Os02g0722800 Os02g0722800 protein, Oryza sativa [Q6Z5M6]

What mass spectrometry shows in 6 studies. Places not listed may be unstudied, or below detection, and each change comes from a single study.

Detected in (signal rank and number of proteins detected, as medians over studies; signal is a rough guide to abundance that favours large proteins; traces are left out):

  cultured cells — rank 310 of 1900 (1 study)
  seed — rank 1000 of 6000 (1 study)
  leaf — rank 1200 of 7500 (3 studies, 980 to 2200)
  seedling — rank 1400 of 4200 (1 study)
  shoot — rank 2000 of 4300 (1 study)
  shoot (Oryza sativa with Rhizoctonia solani) — rank 2000 of 4300 (1 study)